**TSG101, TSG101 protein, Bos taurus [A3KN51]**

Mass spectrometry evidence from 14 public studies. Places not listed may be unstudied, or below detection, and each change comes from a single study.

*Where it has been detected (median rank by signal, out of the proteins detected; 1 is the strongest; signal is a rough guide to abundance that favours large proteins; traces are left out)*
• embryo | rank 490 of 1700 (1 study)
• milk somatic cells | rank 650 of 1500 (1 study)
• 8-12 cell embryo | rank 730 of 1600 (1 study)
• blastocyst | rank 970 of 2200 (2 studies, 800 to 1100)
• arcuate nucleus | rank 1500 of 4300 (1 study)
• 4-6 cell embryo | rank 970 of 1600 (1 study)
• kidney | rank 1700 of 5200 (1 study)
• myoblasts | rank 1900 of 4800 (1 study)
• rumen epithelium | rank 1600 of 3000 (1 study)
• submandibular gland | rank 2000 of 3100 (1 study)
• testis | rank 2500 of 4400 (1 study)
• anterior pituitary | rank 2400 of 3800 (1 study)
• granulosa cells | rank 2700 of 4100 (1 study)

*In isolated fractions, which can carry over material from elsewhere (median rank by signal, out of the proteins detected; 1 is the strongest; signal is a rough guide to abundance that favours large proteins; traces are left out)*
• milk, extracellular vesicles | rank 62 of 500 (1 study)
• seminal plasma, extracellular vesicles | rank 140 of 1800 (1 study)